Mus musculus Hdac10 – Polyamine deacetylase HDAC10

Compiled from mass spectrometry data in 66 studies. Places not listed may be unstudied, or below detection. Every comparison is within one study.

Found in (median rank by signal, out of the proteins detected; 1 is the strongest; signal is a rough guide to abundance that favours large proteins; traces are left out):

* B cells	no. 2400 of 6000 (1 study)
* pancreas	no. 2700 of 7400 (2 studies, 2200 to 3300)
* Paneth cells	no. 2200 of 4600 (1 study)
* Paneth cells (Mus musculus with Salmonella enterica)	no. 2300 of 4600 (1 study)
* brown adipose tissue	no. 2800 of 6100 (3 studies, 970 to 4800)
* peritoneal macrophages	no. 3200 of 6800 (1 study)
* midbrain	no. 2700 of 5100 (1 study)
* brain endothelial cells	no. 3400 of 7200 (1 study)
* heart left ventricle	no. 2900 of 5100 (1 study)
* activated CD4+ T cells	no. 2800 of 4800 (1 study)
* activated B cells	no. 3600 of 7800 (2 studies, 3200 to 4000)
* naive CD4+ T cells	no. 2800 of 4500 (1 study)
* spleen B cells	no. 3300 of 5900 (2 studies, 2800 to 3900)
* IMG microglial cells	no. 4000 of 8100 (1 study)
* diaphragm	no. 3500 of 6100 (1 study)
* thymus	no. 4100 of 7900 (2 studies, 3600 to 4600)
* peritoneal exudate cells	no. 3200 of 4700 (1 study)
* lung	no. 4700 of 8500 (4 studies, 4000 to 5500)
* liver	no. 4300 of 7200 (14 studies, middle half 3600 to 4700)
* subcutaneous adipose tissue	no. 4700 of 8700 (1 study)
* CD8 T cells	no. 4200 of 6800 (4 studies, 3800 to 4800)
* visceral adipose tissue	no. 4800 of 8700 (1 study)
* spleen	no. 4700 of 8500 (4 studies, 4000 to 6200)
* glomeruli	no. 5100 of 9700 (1 study)
* pancreatic islets	no. 4800 of 8500 (2 studies, 4300 to 5300)
* splenic red pulp macrophages	no. 4200 of 6400 (1 study)
* Th2 cells	no. 4500 of 7100 (1 study)
* kidney	no. 5000 of 8600 (2 studies, 4200 to 5800)
* kidney tubules	no. 4500 of 6600 (1 study)
* intestine	no. 5000 of 8000 (1 study)
* lung fibroblasts	no. 4700 of 7100 (1 study)
* microglia	no. 4800 of 7000 (3 studies, 3600 to 5600)
* colon epithelial cells	no. 5100 of 7700 (1 study)
* neuroblastoma tumor	no. 5400 of 8200 (2 studies, 4400 to 6500)
* kidney glomerulus	no. 5700 of 8800 (1 study)
* primary neurons	no. 6200 of 9200 (1 study)
* brain	no. 7300 of 11000 (1 study)

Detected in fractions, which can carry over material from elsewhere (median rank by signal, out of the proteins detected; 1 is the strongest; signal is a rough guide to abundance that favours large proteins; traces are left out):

* bone marrow, cytoplasm	no. 2000 of 8000 (1 study)

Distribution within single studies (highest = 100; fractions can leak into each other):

* liver 100, kidney 77, brain 40
* fractions of neural stem cells: cytosol 100, whole 57, nucleus 17

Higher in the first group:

* primary B cells from mouse lymph nodes, activated in culture | rapamycin vs no rapamycin, both with anti-IgM + anti-CD40 + IL-4 | 2-fold (n=3)
* medium conditioned for 24 h by gonadal white adipose tissue adipocytes from high-fat-diet-fed mice | medium from Atg7 knockout adipocytes vs medium from wild type adipocytes, both on high-fat diet | 1.5-fold (n=4)
* kidney of C57BL/6J mice | 4 weeks vs 1 week of age | 1.7-fold (n=10)
* liver of male C57BL/6 mice | NPLC0393 vs no NPLC0393, both with CCl4 | 1.5-fold (n=3)
* spleen of C57BL/6J mice | 4 weeks vs 1 week of age | 1.7-fold (n=10)

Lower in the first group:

* primary B cells from mouse lymph nodes, activated in culture | LPS + IL-4 stimulation vs naive | 2.8-fold (n=3)
* primary B cells from mouse lymph nodes | activated vs naive | 1.7-fold (n=3)
* CD19+ B cells sorted from lymph nodes of adult C57BL/6 mice | LPS and IL-4 (24 h) vs naive | 2-fold (n=3)
* B cells purified from lymph nodes of adult C57BL/6 mice | anti-CD40 + IL-4 (40 h) vs naive | 3.1-fold (n=3)
* B cells purified from lymph nodes of adult C57BL/6 mice | anti-IgM (40 h) vs naive | 2.4-fold (n=3)
* B cells purified from lymph nodes of adult C57BL/6 mice | anti-IgM + anti-CD40 (40 h) vs naive | 3.2-fold (n=3)
* B cells purified from lymph nodes of adult C57BL/6 mice | anti-IgM + anti-CD40 + IL-4 (40 h) vs naive | 3.1-fold (n=3)
* B cells purified from lymph nodes of adult C57BL/6 mice | anti-IgM + IL-4 (40 h) vs naive | 3.2-fold (n=3)
* brown adipose tissue of adult male C57BL/6J mice | diet-induced obesity (high-fat diet) vs normal chow control | quantified only in chow control (n=6)
* mouse embryonic fibroblasts and early iPSC colonies during reprogramming with Yamanaka factors | CYLD-deficient vs wild-type, day 3 of reprogramming | 2.1-fold (n=3)
* Lin-negative leukemia stem cells sorted from spleens of leukemic mice | Slc6a6 (TauT) knockout vs wild type | 1.7-fold (n=5)
* livers of adult female mice after 24 h fasting | hepatocyte Tsc1 knockout with RagA GTP vs wild type | 1.4-fold (n=4)
* sorted blood reticulocytes of mice | Ube2h conditional knockout (Vav1-Cre) vs wild type | 1.4-fold (n=3)
* sciatic nerve of 4-week-old female mice | spared nerve injury vs sham surgery, 7 days after | 2.2-fold (n=6)

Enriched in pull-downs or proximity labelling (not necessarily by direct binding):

* BiCAP GFP-trap pull-downs of FAM134B1-Venus fragment complexes from C2C12 myotubes | doxycycline-induced V2 complementation vs no doxycycline | 8.9-fold (n=4)
* BiCAP GFP-trap pull-downs of FAM134B1-Venus fragment complexes from C2C12 myotubes | FAM134B1/FAM134B2 complex pull-down vs uninduced control | 6-fold (n=4)
* affinity pull-downs from cultured mouse cells | TBK1 pull-down vs GFP alone | 3.9-fold (n=8)
* affinity pull-downs from cultured mouse cells | TUBA4A pull-down vs GFP alone | 2.4-fold (n=8)

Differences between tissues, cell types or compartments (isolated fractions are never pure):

* Mus musculus | liver vs brain | 2.5-fold higher (n=2)
* mouse neural stem cells | nucleus vs cytosol | 5.8-fold lower (n=4)